# SEC11A – Signal peptidase complex catalytic subunit SEC11, Chlorocebus sabaeus

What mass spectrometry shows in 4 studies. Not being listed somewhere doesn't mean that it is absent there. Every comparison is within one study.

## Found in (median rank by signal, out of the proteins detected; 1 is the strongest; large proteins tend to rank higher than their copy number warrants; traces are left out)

- COS-7 cells	no. 1300 of 7900 (1 study)
- Vero E6 cells	no. 1600 of 6100 (1 study)
- Vero E6 cells (Chlorocebus sabaeus with Severe acute respiratory syndrome coronavirus 2)	no. 1600 of 4400 (3 studies, 980 to 2500)